## Effect of the ycg1-4A binding-pocket mutation on proteins co-purifying with FLAG-tagged Sgo1 from mitotically arrested Saccharomyces cerevisiae

The condensin subunit Ycg1 carries a conserved surface pocket that binds CR1 motifs in chromosomal receptor proteins such as shugoshin (Sgo1). In the ycg1-4A strain, four residues of this pocket are changed to alanine at the endogenous locus, while Sgo1 itself is wild type. FLAG-tagged Sgo1 was immunoprecipitated from ycg1-4A and wild-type cells arrested in mitosis with benomyl, and the co-purifying proteins were compared.

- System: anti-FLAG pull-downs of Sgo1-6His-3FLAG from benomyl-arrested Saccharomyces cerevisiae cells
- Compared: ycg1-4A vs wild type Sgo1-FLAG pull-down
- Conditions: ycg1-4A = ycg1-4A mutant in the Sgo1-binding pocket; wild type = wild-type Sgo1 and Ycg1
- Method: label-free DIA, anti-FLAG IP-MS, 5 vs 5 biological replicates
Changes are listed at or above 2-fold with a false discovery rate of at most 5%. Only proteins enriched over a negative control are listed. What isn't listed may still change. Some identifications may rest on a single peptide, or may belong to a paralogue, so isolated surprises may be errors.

Of 3314 proteins tested, none was higher and 5 lower in “ycg1-4A” than in “wild type”.

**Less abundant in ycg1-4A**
- SMC4 (Structural maintenance of chromosomes protein 4) [Q12267] [10-fold, q=0.003]
- BRN1 (Condensin complex subunit 2) [P38170] [10-fold, q=0.004]
- SMC2 (Structural maintenance of chromosomes protein 2) [P38989] [7.7-fold, q=0.003]
- YCG1 (Condensin complex subunit 3) [Q06680] [5.8-fold, q=0.003]
- YCS4 (Condensin complex subunit 1) [Q06156] [5.2-fold, q=0.005]

The proteins that fell are the five condensin subunits, reduced roughly five- to tenfold in the Sgo1 pull-down. The CR1-binding pocket on Ycg1 is therefore needed for condensin to co-purify with Sgo1.